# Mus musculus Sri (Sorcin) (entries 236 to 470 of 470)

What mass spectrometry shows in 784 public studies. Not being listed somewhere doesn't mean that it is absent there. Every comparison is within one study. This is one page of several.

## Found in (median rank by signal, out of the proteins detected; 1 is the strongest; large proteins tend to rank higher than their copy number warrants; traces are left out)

* blastocyst | no. 1400 of 4300 (2 studies, 540 to 2200)
* activated T cells | no. 1000 of 2300 (1 study)
* back skin | no. 1300 of 3600 (1 study)
* brainstem | no. 1500 of 5000 (2 studies, 1000 to 2000)
* mesangial cells | no. 1200 of 3500 (1 study)
* neural retina | no. 1700 of 6200 (2 studies, 1300 to 2000)
* flexor digitorum brevis muscle | no. 880 of 1700 (1 study)
* muscle-tendon junction | no. 1300 of 3400 (1 study)
* C2C12 myoblasts | no. 900 of 1700 (1 study)
* embryonic cerebral cortex | no. 1700 of 6200 (2 studies, 1300 to 2100)
* Th17 cells | no. 1500 of 4600 (2 studies, 440 to 2600)
* olfactory bulb | no. 1300 of 3600 (3 studies, 720 to 1700)
* cultured hippocampal neurons | no. 1500 of 4400 (1 study)
* right atrium | no. 1700 of 5500 (2 studies, 990 to 2400)
* urine | no. 830 of 1300 (2 studies, 400 to 1300)
* tibialis anterior muscle | no. 1300 of 3000 (1 study)
* kidney cortex | no. 950 of 1700 (2 studies, 810 to 1100)
* muscle | no. 1400 of 3500 (2 studies, 1000 to 1700)
* Purkinje cells | no. 1200 of 2600 (1 study)
* cortical neurons | no. 1700 of 5200 (8 studies, middle half 1000 to 2100)
* pancreatic ductal adenocarcinoma xenograft (Homo sapiens with Mus musculus) | no. 1200 of 2800 (1 study)
* skeletal muscle | no. 1400 of 3600 (13 studies, middle half 1200 to 1700)
* cortical thymic epithelial cells | no. 1300 of 2900 (1 study)
* hippocampal CA pyramidal cell layer | no. 1400 of 3800 (1 study)
* frontal cortex | no. 1700 of 5400 (2 studies, 1400 to 2000)
* head | no. 1800 of 5800 (1 study)
* rectus femoris muscle | no. 1200 of 2700 (1 study)
* RIL-175 cells | no. 1100 of 1900 (1 study)
* Hoxb8 progenitor cells | no. 1700 of 4800 (1 study)
* left atrium | no. 1800 of 5300 (2 studies, 1100 to 2400)
* cardiomyocytes | no. 1900 of 5800 (2 studies, 1600 to 2100)
* abscess interface (Mus musculus with Staphylococcus aureus) | no. 1200 of 2200 (1 study)
* granulosa cells | no. 1400 of 3200 (1 study)
* osteoclasts | no. 1500 of 3400 (1 study)
* tail tendon | no. 1200 of 2300 (1 study)
* hepatocytes | no. 1800 of 5300 (4 studies, 910 to 2900)
* primary hepatocytes | no. 1800 of 4900 (2 studies, 810 to 2800)
* dorsal root ganglion macrophages | no. 1100 of 1900 (1 study)
* forepaw | no. 1500 of 3500 (1 study)
* pulmonary artery smooth muscle cells | no. 1200 of 2200 (1 study)
* bone marrow monocytes | no. 1700 of 4100 (1 study)
* immortalized macrophages | no. 1500 of 3400 (2 studies, 1100 to 2000)
* ventral mesencephalon | no. 1000 of 1500 (1 study)
* medial prefrontal cortex | no. 1300 of 2400 (1 study)
* nucleus pulposus | no. 1800 of 4300 (1 study)
* cortical cultures (Mus musculus with Human alphaherpesvirus 1) | no. 1800 of 4100 (1 study)
* intestinal crypts | no. 1700 of 3800 (2 studies, 1600 to 1800)
* motor cortex | no. 1300 of 2100 (1 study)
* gastrocnemius muscle | no. 1600 of 3400 (4 studies, 1300 to 2300)
* quadriceps muscle | no. 1900 of 4700 (2 studies, 1800 to 2100)
* lung tumor-derived cells | no. 1300 of 2000 (1 study)
* NSC-34 cells | no. 2300 of 6300 (1 study)
* embryo head | no. 2500 of 7400 (1 study)
* NCU10K cells | no. 1700 of 3600 (1 study)
* testis | no. 2200 of 5500 (8 studies, middle half 1900 to 2400)
* ML-1 cells | no. 2500 of 7000 (1 study)
* Pfa1 embryonic fibroblasts | no. 1300 of 1900 (1 study)
* LM3 cells | no. 2300 of 5800 (1 study)
* diaphragm | no. 2400 of 6100 (1 study)
* sperm | no. 2100 of 4600 (2 studies, 2000 to 2300)
* lung adenocarcinoma cells | no. 2300 of 5500 (1 study)
* embryo | no. 2300 of 5400 (2 studies, 1900 to 2700)
* Hoxb8-FL cells | no. 1600 of 2600 (1 study)
* RAW264.7 cells (Mus musculus with Streptococcus suis) | no. 1700 of 2800 (1 study)
* spermatogonia | no. 2800 of 7300 (1 study)
* cortical neurons (Mus musculus with West Nile virus) | no. 2400 of 4800 (1 study)
* Neuro-2a cells | no. 3000 of 7200 (2 studies, 2600 to 3300)
* heart infarct border zone | no. 1900 of 2900 (1 study)
* morula | no. 2000 of 3300 (1 study)
* activated CD4+ T cells | no. 2400 of 4400 (1 study)
* gastruloids | no. 2600 of 5000 (1 study)
* fetal liver HSPCs | no. 2400 of 3800 (1 study)
* embryonic stem cells | no. 3000 of 5300 (19 studies, middle half 2600 to 3200)
* spinal cord neural stem cells | no. 3100 of 5400 (1 study)
* pluripotent stem cells | no. 3600 of 7000 (1 study)
* MIN6 cells | no. 3300 of 5600 (2 studies, 1700 to 5000)
* primary neurons | no. 4300 of 9200 (1 study)
* spinal cord stem cell cultures | no. 3200 of 4900 (1 study)
* mammary xenograft tumor (Homo sapiens with Mus musculus) | no. 4100 of 8100 (1 study)
* CGR8 cells | no. 4100 of 6000 (1 study)
* spermatocytes | no. 4600 of 7000 (1 study)

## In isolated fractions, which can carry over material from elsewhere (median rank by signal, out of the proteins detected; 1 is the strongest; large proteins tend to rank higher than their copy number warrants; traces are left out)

* bone marrow neutrophils, neutrophil extracellular traps | no. 140 of 4600 (1 study)
* bone marrow neutrophils, neutrophil extracellular traps (Mus musculus with SFTS virus) | no. 200 of 4200 (1 study)
* bone marrow, cytoplasm | no. 290 of 7300 (1 study)
* T-cell blasts, exosomes | no. 220 of 3100 (1 study)
* mesothelial cells, cytosol | no. 280 of 4200 (1 study)
* T cells, extracellular vesicles | no. 110 of 620 (1 study)
* liver, extracellular matrix | no. 250 of 2800 (1 study)
* brain endothelial cells, extracellular vesicles | no. 330 of 4900 (1 study)
* lung, extracellular vesicles | no. 240 of 2600 (1 study)
* brain microvessels, microvascular fragments | no. 480 of 9100 (1 study)
* small intestinal epithelial cells, cytosol | no. 390 of 4900 (1 study)
* MC3T3-E1 cells, matrix vesicles | no. 260 of 1600 (1 study)
* kidney, nuclear extract | no. 560 of 7200 (1 study)
* C2C12 cells, cytoplasm | no. 580 of 6900 (1 study)
* astrocytes, culture medium | no. 440 of 3400 (1 study)
* lung, insoluble fraction | no. 340 of 2000 (1 study)
* dental epithelium, nucleus | no. 360 of 2000 (1 study)
* T-cell blasts, T-cell immunological synaptosomes | no. 490 of 3300 (1 study)
* lung, nuclear extract | no. 750 of 7400 (1 study)
* dermal microvascular endothelial cells, extracellular vesicles | no. 560 of 3300 (1 study)
* hippocampus, cytosol | no. 930 of 7800 (1 study)
* iKras PDAC cells, OOPS organic phase | no. 560 of 2800 (1 study)
* embryonic fibroblasts, cytoplasm | no. 500 of 2000 (1 study)
* lung, soluble fraction | no. 490 of 1900 (1 study)
* hepatic stellate cells, cytosol | no. 630 of 3100 (1 study)
* kidney, extracted fraction | no. 560 of 2300 (1 study)
* cerebral cortex, cytosol | no. 1100 of 8200 (1 study)
* brain, extracellular vesicles | no. 630 of 2900 (2 studies, 570 to 700)
* gonadal white adipocytes, culture medium | no. 980 of 6900 (1 study)
* cortical neuron neurites, neurites | no. 840 of 4500 (1 study)
* brain, synaptoneurosomes | no. 820 of 4300 (1 study)
* hippocampus, synaptosomes | no. 920 of 5000 (3 studies, 910 to 1400)
* cortical neuron soma, soma | no. 1100 of 5800 (1 study)
* hippocampus, P2 membrane fraction | no. 790 of 2900 (1 study)
* bone marrow, membranes | no. 1400 of 8500 (1 study)
* stem cells, chromatin | no. 1200 of 4600 (1 study)
* liver, nuclear extract | no. 1400 of 6500 (1 study)
* cerebral cortex, synaptosomes | no. 1600 of 8100 (1 study)
* pancreas, soluble fraction | no. 1200 of 4000 (1 study)
* mesothelial cells, membranes | no. 1600 of 6000 (1 study)
* liver, cytoplasm | no. 1700 of 6600 (1 study)
* striatum, synaptosomes | no. 2000 of 7800 (1 study)
* cerebral cortex, synaptoneurosomes | no. 2100 of 8600 (1 study)

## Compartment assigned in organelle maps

* cytosol | E14TG2a cells
* cytoplasm | liver

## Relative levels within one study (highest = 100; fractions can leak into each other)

* spleen 100, kidney 56, cerebellum 52, lung 50, down to skeletal muscle 31
* kidney 100, brain 50, liver 32
* spleen 100, thymus 43, lung 41, kidney 14
* tendon 100, muscle-tendon junction 40, skeletal muscle 37
* microglia 100, cultured microglia 41, BV-2 cells 19
* kidney 100, brain 82, liver 53
* large intestine 100, small intestine 56, heart 55, bone marrow 55, down to liver 10
* sciatic nerve 100, dorsal spinal cord 44, dorsal root ganglion 37, paw skin 11
* fractions of neural stem cells: cytosol 100, whole 92, nucleus 19
* fractions of 4T1 cells: small extracellular vesicles 100, large extracellular vesicles 42, 2800 g pellet 33, blebbisomes 11, down to motile vesicles 7

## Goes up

* trametinib plus nintedanib (7 days) vs untreated [secreted proteins in concentrated culture supernatant of mouse 9091 pancreatic cancer cells]: 1.6× (n=3)
* rapamycin vs no rapamycin, both with anti-IgM + anti-CD40 + IL-4 [primary B cells from mouse lymph nodes, activated in culture]: 1.9× (n=3)
* MYCi361 vs untreated, both activated [primary B cells from mouse lymph nodes]: 1.8× (n=3)
* quizartinib (24 h) vs untreated [mouse Ba/F3 cells expressing FLT3-ITD with the insertion in the juxtamembrane domain]: 1.7× (n=4)
* blastocyst vs full-grown oocyte [blastocysts from C57BL/6J female x PWK/PhJ male mice, cultured in vitro from 8-cell embryos vs full-grown oocytes of C57BL/6J female mice]: quantified only in Blastocyst (n=2)
* repetitive mild closed head injury with vehicle vs naive uninjured [brain of adult male C57BL/6 mice]: 1.7× (n=4)
* ZNG1 mutant vs wild type, both with Beng50 [cultured mouse cells with mutant ZNG1 vs cultured mouse cells with wild-type ZNG1]: 1.8× (n=4)
* serum/LIF steady state vs 2iL ground state [mouse E14Tg2a embryonic stem cells]: 1.6× (n=3)
* 2iL to serum/LIF for 7 days vs 2iL [mouse E14Tg2a embryonic stem cells]: 1.7× (n=3)
* day 4 neutrophils vs day 0 progenitors, control cells [neutrophils differentiated from mouse Hoxb8 cells for 4 days vs mouse Hoxb8 cell-derived progenitors, before differentiation]: 8× (n=3)
* differentiated enterocyte-like state (Wnt inhibition with IWP-2) vs crypt-like state (Wnt stimulation with CHIR99021) [mini-gut organoids grown from mouse Lgr5+ intestinal stem cells in Matrigel]: 1.8× (n=3)
* differentiated enterocyte-like state (Wnt inhibition with IWP-2) vs crypt-like state (Wnt stimulation with CHIR99021) [culture medium of mini-gut organoids grown from mouse Lgr5+ intestinal stem cells]: 2.1× (n=2)
* differentiated (Wnt inhibition, IWP-2) vs crypt-like (Wnt stimulation, CHIR99021) [mini-gut organoids grown in Matrigel from mouse Lgr5+ intestinal stem cells]: 1.8× (n=3)
* unilateral ureteral obstruction vs sham operation [kidney of adult mice]: 1.8× (n=5)
* ethanol vs untreated, in wild-type cells [mouse kidney medullary (KM) cells]: 1.6× (n=3)
* postnatal day 1 vs embryonic day 15.5, wild type [whole lenses of postnatal day 1 C57BL/6J mice vs whole lenses of embryonic day 15.5 C57BL/6J mice]: 1.4× (n=3)
* hepatocyte-specific Atg7 knockout vs control [cytoplasmic fraction of livers from 3-month-old C57BL/6 mice]: 2.2×
* hepatocyte Atg7 knockout with p62 S351A vs control [cytoplasmic fraction of livers from 3-month-old C57BL/6 mice]: 2.4×
* Neisseria OMVs (50 µg/mL, 24 h) vs PBS [mouse macrophages in culture]: 1.6× (n=3)
* IgE and IL-33 vs untreated [cultured primary mouse mast cells]: 1.5× (n=4)
* IL-4 and IL-33 vs untreated [cultured primary mouse mast cells]: 1.7× (n=4)
* IgE, IL-4 and IL-33 vs untreated [cultured primary mouse mast cells]: 1.7× (n=4)
* monocytic MDSC vs TAM [purified monocytic myeloid-derived suppressor cells differentiated ex vivo from bone marrow of C57BL/6 mice vs ex vivo differentiated bone marrow-derived myeloid cells of C57BL/6 mice cultured in B16F0-MCSF conditioned medium]: 2.6× (n=3)
* postnatal day 5 vs day 2 [oocytes isolated from mouse ovaries]: 2.7× (n=6)
* Pkp2 conditional knockout vs control [right ventricle of mice]: 1.4× (n=5)
* R6/2 vs non-carrier, both with astrocyte-targeted ZFP [striatum of mice]: 2× (n=3)
* smooth muscle-specific LRP1 knockout vs wild type [superior mesenteric artery of 14-week-old mice]: 10× (n=4)
* human aromatase overexpression (AROM+) vs wild type [testis of 11-month-old male mice]: 3.9× (n=3)
* Mov10l1 conditional knockout vs littermate control [testes of adult mice]: 2× (n=5)
* NHWD870 (4 mg/kg, 3 weeks) vs untreated [testis of six-week-old male C57 mice]: 1.8× (n=3)

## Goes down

* LPS + IL-4 stimulation vs naive [primary B cells from mouse lymph nodes, activated in culture]: 2.4× (n=3)
* activated vs naive [primary B cells from mouse lymph nodes]: 3.2× (n=3)
* LPS and IL-4 (24 h) vs naive [CD19+ B cells sorted from lymph nodes of adult C57BL/6 mice]: 2.2× (n=3)
* anti-CD40 + IL-4 (40 h) vs naive [B cells purified from lymph nodes of adult C57BL/6 mice]: 2.1× (n=3)
* anti-IgM (40 h) vs naive [B cells purified from lymph nodes of adult C57BL/6 mice]: 2.4× (n=3)
* anti-IgM + anti-CD40 (40 h) vs naive [B cells purified from lymph nodes of adult C57BL/6 mice]: 2.7× (n=3)
* anti-IgM + anti-CD40 + IL-4 (40 h) vs naive [B cells purified from lymph nodes of adult C57BL/6 mice]: 2.9× (n=3)
* anti-IgM + IL-4 (40 h) vs naive [B cells purified from lymph nodes of adult C57BL/6 mice]: 3.1× (n=3)
* Compound 27 Elovl1 inhibitor (7 days) vs vehicle [membrane fraction of bone marrow cells from INR leukemic mice co-cultured with bone marrow endothelial cells]: 2.2× (n=3)
* CD3/CD28 activation for 24 h vs non-stimulated, empty vector [primary CD4+ T cells from mice transduced with an empty vector]: 1.6× (n=4)
* CD3/CD28 activation for 48 h vs non-stimulated, empty vector [primary CD4+ T cells from mice transduced with an empty vector]: 2.1× (n=4)
* CD3/CD28 stimulation for 48 h vs not stimulated, Foxk1 knockout [CD8+ T cells from wild-type mice]: 3.6× (n=4)
* DSS colitis day 80 vs healthy [decellularized extracellular matrix of colon from mice]: 1.8× (n=5)
* wild-type C. rodentium-attached cells (6 dpi) vs uninfected [EpCAM+ colonic epithelial cells sorted from distal colon of C57BL/6 mice]: 1.8× (n=3)
* CRM12 C. rodentium-attached cells (6 dpi) vs uninfected [EpCAM+ colonic epithelial cells sorted from distal colon of C57BL/6 mice]: 2× (n=3)
* 48 h of epiblast-like cell induction vs untreated [mouse embryonic stem cells (E14TG2a) differentiated towards epiblast-like cells]: 2.3× (n=4)
* 72 h of epiblast-like cell induction vs untreated [mouse embryonic stem cells (E14TG2a) differentiated towards epiblast-like cells]: 2.8× (n=4)
* epiblast-like cells (48 h differentiation) vs naive embryonic stem cells, both wild type [epiblast-like cells differentiated for 48 h from mouse J1 embryonic stem cells vs naive mouse J1 embryonic stem cells cultured in 2i/LIF]: 1.7× (n=3)
* 48 h vs 0 h [mouse embryonic stem cell-derived gastruloids]: 1.6× (n=3)
* DEN-induced tumor vs saline-treated liver [mitochondria isolated from liver of adult C3H/HeJ mice]: 1.9× (n=8)
* SEKI melanoma xenograft cachexia vs tumour-free controls, females [liver of BALB/c nude mice]: 1.4× (n=2)
* IMT vs vehicle, both on a chow diet [ultrapure mitochondria isolated from liver of adult male C57BL/6N mice on a chow diet]: 2.2× (n=3)
* day 21 vs day 7 of osteogenic differentiation [matrix vesicles isolated from extracellular matrix of MC3T3-E1 mouse osteoblast cultures]: 1.8× (n=3)
* osmotic stress (sucrose 450 mosm/L, 24 h) vs control medium, both mock transfected [mouse embryonic fibroblast (MEF) cells]: 1.9× (n=5)
* osmotic stress (sucrose 450 mosm/L, 24 h) vs control medium, both Bpgm knockdown [mouse embryonic fibroblast (MEF) cells]: 2.6× (n=5)
* 24 h activation with anti-CD3/CD28 vs resting, young mice [naive CD4+ T cells purified from spleens of mice]: 2.2× (n=3)
* postnatal day 10 vs day 5 [oocytes isolated from mouse ovaries]: 2.1× (n=6)
* 24 h 2D culture of primary hepatocytes vs whole liver [primary hepatocytes isolated from liver of adult male C57BL/6NTac mice and 2D-cultured vs liver of adult male C57BL/6NTac mice]: 1.7× (n=8)
* Ube2h conditional knockout (Vav1-Cre) vs wild type [sorted blood reticulocytes of mice]: 1.4× (n=3)
* Maea conditional knockout (Vav1-Cre) vs wild type [sorted blood reticulocytes of mice]: 1.5× (n=2)
* zygotene vs leptotene spermatocytes [sorted male germ cells from mouse testis]: 2.1× (n=3)
* activated (CD11a-positive) vs control (CD11a-negative) CD4+ T cells, in wild-type mice [flow-sorted splenic CD4+ T cells from Plasmodium chabaudi-infected mice at day 6 of infection]: 1.8× (n=3)
* activated (CD11a-positive) vs control (CD11a-negative) CD4+ T cells, in P2rx7 knockout mice [flow-sorted splenic CD4+ T cells from Plasmodium chabaudi-infected mice at day 6 of infection]: 2.4× (n=3)
* corneal abrasion (18 h) vs basal, in Pax6+/+ mice [tears of adult female mice]: 1.8× (n=5)
* corneal abrasion (18 h) vs basal, in Pax6+/+ mice [tears of adult male mice]: 1.6× (n=5)
* Pax6+/- mutant vs Pax6+/+ control, basal tears [tears of adult male mice]: 1.6× (n=5)

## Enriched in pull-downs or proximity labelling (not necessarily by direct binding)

* light irradiation (50 mA) vs 0 mA [biotin-labeled proteins enriched from mouse cerebellum after in vivo photo-proximity labeling with GRID2 nanobody Nb381-DBF and labeling reagent 2]: 2.2× (n=2)
* 10 µM sterculic acid vs vehicle, no LPS [streptavidin pull-downs of biotin-tetrazine clicked proteins from mouse DC2.4 dendritic cells]: 22× (n=3)
* 10 µM sterculic acid vs vehicle, both after 100 ng/mL LPS for 24 h [streptavidin pull-downs of biotin-tetrazine clicked proteins from mouse DC2.4 dendritic cells]: 20× (n=3)
* APEX2 labeling vs APEX2-negative control [streptavidin pull-downs from striatum of adult mice with APEX2 expressed in dopaminergic neurons]: 12× (n=4)
* Anxa1-Cre APEX2 pull-down vs Cre-negative control, Lrrk2 G2019S vehicle [streptavidin pull-downs of APEX2-biotinylated proteins from the striatum of adult mice with Anxa1-Cre-targeted dopamine axons]: 21× (n=3)
* APEX2 labeling vs APEX2-negative control [streptavidin pull-downs from ventral midbrain of adult mice with APEX2 expressed in dopaminergic neurons]: quantified only in VM APEX2 (n=4)

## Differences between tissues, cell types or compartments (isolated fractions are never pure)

* big EVs vs small EVs [Mus musculus 4T1 cells]: quantified only in small EVs (n=3)
* MoVes vs small EVs [extracellular vesicles from mouse 4T1 breast cancer cells]: 14× lower (n=3)
* MoVes vs large EVs [extracellular vesicles from mouse 4T1 breast cancer cells]: 7.5× lower (n=3)
* pericentric heterochromatin vs whole nuclei, brain [Mus musculus brain]: quantified only in brain nuclei (n=3)
* brain capillary fraction vs whole brain lysate [Mus musculus]: 2.5× higher (n=4)
* isolated brain endothelial cells vs full brain tissue [Mus musculus]: 3.3× higher (n=4)
* FnBPA5-positive vs FnBPA5-negative regions [Salmonella-infected cecal mucosa of adult C57BL/6 mice, laser-capture microdissected, day 3 after infection]: 2.6× lower (n=4)
* cerebellum vs hippocampus, males [Mus musculus synaptic membranes]: 8.2× higher (n=4)
* GFP-positive interneurons vs GFP-negative cells, both sham [Mus musculus]: 1.8× lower (n=6)
* kidney vs brain [Mus musculus]: 2× higher (n=2)
* kidney vs liver, ZT4 [Mus musculus nuclear extract]: 3.5× higher (n=3)
* kidney vs liver, ZT7 [Mus musculus nuclear extract]: 3.4× higher (n=3)
* liver vs kidney [Mus musculus]: 1.6× lower (n=4)
* liver vs brain [Mus musculus]: 1.5× lower (n=2)
* liver vs brain [Mus musculus]: 1.6× lower (n=2)
* lung vs kidney [Mus musculus]: 2.6× higher (n=3)
* lung vs liver, ZT7 [Mus musculus nuclear extract]: 2.8× higher (n=3)
* nucleus vs whole cell input [mouse neural stem cells]: 4.4× lower (n=4)
* nucleus vs cytosol [mouse neural stem cells]: 4.9× lower (n=4)
* sorted mast cells vs total peritoneal exudate cells [Mus musculus]: 1.5× higher (n=6)
* TIS vs parental cell lysate [Mus musculus T-cell blasts]: 3.2× higher (n=3)
* exosomes vs parental cell lysate [Mus musculus T-cell blasts]: 14× higher (n=3)
* TIS vs parental cell lysate [Mus musculus T-cell blasts]: 5.3× higher (n=3)
* exosomes vs parental cell lysate [Mus musculus T-cell blasts]: 6× higher (n=3)
* tendon vs central muscle [soleus muscle of mice, dissected into parts]: 2.5× higher (n=4)
* tendon vs muscle-tendon junction [soleus muscle of mice, dissected into parts]: 2.1× higher (n=4)
* thymus vs spleen [Mus musculus]: 2.6× lower (n=3)